Title: Large ribosomal subunit protein uL29 (Rpl35), Cricetulus griseus

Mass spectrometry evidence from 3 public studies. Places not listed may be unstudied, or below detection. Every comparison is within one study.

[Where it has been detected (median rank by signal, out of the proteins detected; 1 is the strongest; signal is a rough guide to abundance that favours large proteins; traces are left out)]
CHO-K1GS cells	no. 170 of 4700 (1 study)
CHO-K1 cells	no. 420 of 4400 (3 studies, 80 to 1100)

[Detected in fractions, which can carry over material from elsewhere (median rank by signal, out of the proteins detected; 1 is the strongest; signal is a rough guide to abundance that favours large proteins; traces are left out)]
CHO-K1 cells, microvesicles	no. 86 of 300 (1 study)

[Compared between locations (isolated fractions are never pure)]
small extracellular vesicles vs microvesicles, logarithmic phase, in Cricetulus griseus CHO-K1 cells: quantified only in MV log phase (n=2)
small extracellular vesicles vs microvesicles, late death phase, in Cricetulus griseus CHO-K1 cells: 16-fold lower (n=2)